# Drosophila melanogaster CG8997 CG8997 protein

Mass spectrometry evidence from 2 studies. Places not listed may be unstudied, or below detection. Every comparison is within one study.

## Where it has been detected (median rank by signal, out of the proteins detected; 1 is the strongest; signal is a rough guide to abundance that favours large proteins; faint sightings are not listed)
midgut; no. 760 of 1900 (2 studies, 720 to 790)

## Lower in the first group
0 h RPF vs -4 h RPF, in midguts of w1118 Drosophila melanogaster animals: 1.5-fold (n=4)
+2 h RPF vs 0 h RPF, in midguts of w1118 Drosophila melanogaster animals: 3-fold (n=4)